# Pseudomonas putida cadA-II (P-type Cu(+) transporter)

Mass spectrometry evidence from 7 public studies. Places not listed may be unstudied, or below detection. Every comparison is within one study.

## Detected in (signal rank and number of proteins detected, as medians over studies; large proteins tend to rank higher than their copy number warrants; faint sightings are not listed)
* cultured cells	#980 of 2100 (6 studies, 790 to 1600)

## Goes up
* isoprenol vs no isoprenol, in Pseudomonas putida KT2440 strain HGL0496 cultured in M9 glucose medium: 2.5× (n=3)
* isoprenol vs no isoprenol, in Pseudomonas putida KT2440 strain HGL0500 cultured in M9 glucose medium: 1.9× (n=3)
* isoprenol vs no isoprenol, in Pseudomonas putida KT2440 strain HGL0640 cultured in M9 glucose medium: 2.6× (n=3)
* CRISPRi PP_0751+PP_4191 vs control strain, in Pseudomonas putida KT2440 CRISPRi strains engineered for isoprenol production: 2.1× (n=3)
* CRISPRi PP_0812+PP_0813 vs control strain, in Pseudomonas putida KT2440 CRISPRi strains engineered for isoprenol production: 2.1× (n=3)